== acnA, Aconitate hydratase in Gluconacetobacter diazotrophicus ==

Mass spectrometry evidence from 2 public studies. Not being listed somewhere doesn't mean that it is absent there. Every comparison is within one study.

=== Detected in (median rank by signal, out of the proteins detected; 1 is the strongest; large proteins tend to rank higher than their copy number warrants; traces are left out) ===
* cultured cells: no. 69 of 690 (1 study)

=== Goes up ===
* 2.5 mM CoCl2 vs untreated [Gluconacetobacter diazotrophicus PAL5 cells grown to exponential phase]: 1.5x (n=3)
* 3.5 mM zinc chloride (12 h) vs untreated [Gluconacetobacter diazotrophicus PAL5 cell cultures]: 2.8x (n=3)